Title: BCKDHA (2-oxoisovalerate dehydrogenase subunit alpha, mitochondrial), Macaca fascicularis

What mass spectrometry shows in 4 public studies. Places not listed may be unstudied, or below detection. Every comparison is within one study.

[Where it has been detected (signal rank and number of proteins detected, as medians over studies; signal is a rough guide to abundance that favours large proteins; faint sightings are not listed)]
* sperm	rank 690 of 1500 (1 study)
* liver	rank 1300 of 4300 (1 study)
* cerebral cortex	rank 2100 of 5300 (1 study)
* spinal cord	rank 2600 of 5200 (1 study)

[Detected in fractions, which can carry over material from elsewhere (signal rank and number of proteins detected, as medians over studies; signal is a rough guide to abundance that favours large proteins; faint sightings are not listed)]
* cerebral cortex, synaptosomes	rank 820 of 7900 (1 study)